Neurexin-1 (NRXN1) proximity labelling (BioID) in cultured mouse cortical neurons compared with a luciferase-BioID control

Neurexin-1 is a presynaptic transmembrane adhesion protein that binds postsynaptic partners such as neuroligins and helps organise synapses. An NRXN1 fusion to a promiscuous biotin ligase was expressed in cultured mouse cortical neurons, and biotinylated neighbours were captured with streptavidin. They were quantified by TMT mass spectrometry against a luciferase-biotin ligase control.

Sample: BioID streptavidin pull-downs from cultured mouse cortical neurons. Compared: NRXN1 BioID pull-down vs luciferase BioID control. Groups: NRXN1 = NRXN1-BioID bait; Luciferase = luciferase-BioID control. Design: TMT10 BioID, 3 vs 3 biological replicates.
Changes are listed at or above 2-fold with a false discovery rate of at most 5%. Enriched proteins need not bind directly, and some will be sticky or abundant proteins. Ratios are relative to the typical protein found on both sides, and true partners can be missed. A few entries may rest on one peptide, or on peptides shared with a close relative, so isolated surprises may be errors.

Of 714 proteins tested, 11 were enriched.

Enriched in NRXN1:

| Gene | Accession | Fold change | Consistent replicates |
| --- | --- | --- | --- |
| Rrbp1 | Q99PL5 | 3.8x | 3/3 |
| Nrxn1 | Q9CS84 | 3.6x | 3/3 |
| Slc39a6 | Q8C145 | 3.3x | 3/3 |
| Gramd1b | Q80TI0 | 3.3x | 3/3 |
| Kcnb2 | A6H8H5 | 2.7x | 3/3 |
| Kcnj3 | P63250 | 2.7x | 3/3 |
| Nxph1 | Q61200 | 2.6x | 3/3 |
| Gpr158 | Q8C419 | 2.3x | 3/3 |
| Ktn1 | Q61595 | 2.1x | 3/3 |
| Apbb1 | Q9QXJ1 | 2.1x | 3/3 |
| Dag1 | Q62165 | 2x | 3/3 |

Neurexophilin-1 and dystroglycan, both known extracellular ligands of neurexins, are enriched along with the bait. The ER membrane proteins Rrbp1 and kinectin are also enriched, probably labelled while the bait passes through the secretory pathway.